**LOC100776544 – Prolyl endopeptidase, Glycine max [I1JSY1]**

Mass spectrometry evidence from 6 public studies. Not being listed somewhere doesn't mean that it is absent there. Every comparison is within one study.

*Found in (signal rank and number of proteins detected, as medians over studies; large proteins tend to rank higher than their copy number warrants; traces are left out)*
alternative protein food — #1100 of 4300 (1 study)
leaf — #1200 of 4500 (2 studies, 830 to 1500)
root — #1300 of 5500 (1 study)
seed — #1200 of 3500 (1 study)
radicle — #1500 of 3100 (1 study)